# Mus musculus Ighv1-43, Immunoglobulin heavy variable V1-43

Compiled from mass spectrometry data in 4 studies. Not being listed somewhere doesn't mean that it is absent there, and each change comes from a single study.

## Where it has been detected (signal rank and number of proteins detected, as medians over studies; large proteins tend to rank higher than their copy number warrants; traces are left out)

  blood plasma; rank 360 of 850 (3 studies, 290 to 510)
  liver sinusoidal endothelial cells; rank 1600 of 6500 (1 study)
  bloodstream-form parasites (Trypanosoma brucei brucei with Mus musculus); rank 2500 of 5300 (1 study)

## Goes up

  blood plasma of C57BL/6 (Black) mice; 12 days after Trypanosoma brucei brucei infection vs before infection, in control Black mice: 5.2-fold (n=3)
  blood plasma of haptoglobin-knockout mice; 12 days after Trypanosoma brucei brucei infection vs before infection, in haptoglobin-knockout mice: 19-fold (n=3)